== SPTB (Spectrin beta chain), Oryctolagus cuniculus ==

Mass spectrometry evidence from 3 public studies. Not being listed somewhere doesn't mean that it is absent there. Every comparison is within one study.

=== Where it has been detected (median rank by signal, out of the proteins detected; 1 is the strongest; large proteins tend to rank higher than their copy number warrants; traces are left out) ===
- heart left ventricle — rank 91 of 4300 (1 study)

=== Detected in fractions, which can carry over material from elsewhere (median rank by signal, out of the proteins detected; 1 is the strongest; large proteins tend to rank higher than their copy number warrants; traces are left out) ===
- brain, extracellular vesicles — rank 110 of 1600 (1 study)

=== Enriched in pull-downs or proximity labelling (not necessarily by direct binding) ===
- Oxa1 presequence-DHFR pull-down vs DHFR alone [anti-DHFR immunoprecipitates from rabbit reticulocyte lysate containing in vitro synthesized DHFR]: quantified only in Oxa1-DHFR (n=3)